**Bid, BH3-interacting domain death agonist in Cricetulus griseus**

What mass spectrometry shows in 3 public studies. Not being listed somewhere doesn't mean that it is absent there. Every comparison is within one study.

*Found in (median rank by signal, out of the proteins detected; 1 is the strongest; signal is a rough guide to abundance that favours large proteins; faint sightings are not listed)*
- CHO-K1 cells — no. 980 of 4400 (3 studies, 810 to 1400)
- CHO-K1GS cells — no. 2600 of 4700 (1 study)

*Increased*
- stationary phase (168 h) vs exponential growth phase (96 h) [non-antibody-producing CHO-K1GS cells grown in shake-flask culture]: 2.1× (n=4)